Title: Arabidopsis thaliana PAB3 – Polyadenylate-binding protein 3 [O64380]

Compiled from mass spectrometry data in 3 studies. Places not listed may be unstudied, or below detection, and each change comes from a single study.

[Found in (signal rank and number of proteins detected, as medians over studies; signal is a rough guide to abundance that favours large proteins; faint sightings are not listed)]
mature pollen — #710 of 3700 (1 study)
whole plant — #3400 of 10000 (1 study)

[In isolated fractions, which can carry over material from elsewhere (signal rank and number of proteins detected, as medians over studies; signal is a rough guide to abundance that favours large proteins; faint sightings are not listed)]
inflorescence, nuclei-enriched extract — #910 of 3200 (1 study)